# Yersinia pestis yajC (Sec translocon accessory complex subunit YajC) [A0A5P8YJD4]

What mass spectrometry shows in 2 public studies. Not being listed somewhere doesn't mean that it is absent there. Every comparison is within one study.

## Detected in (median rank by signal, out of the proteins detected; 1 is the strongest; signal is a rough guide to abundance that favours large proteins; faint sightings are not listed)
• cultured cells  no. 150 of 1600 (1 study)
• flea proventriculus (Yersinia pestis with Xenopsylla cheopis)  no. 140 of 1300 (1 study)

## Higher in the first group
• hdfR deletion vs wild type, grown at 37 °C, in Yersinia pestis KIM10+ grown in LB broth at 37 °C to mid-exponential phase: 3-fold (n=5)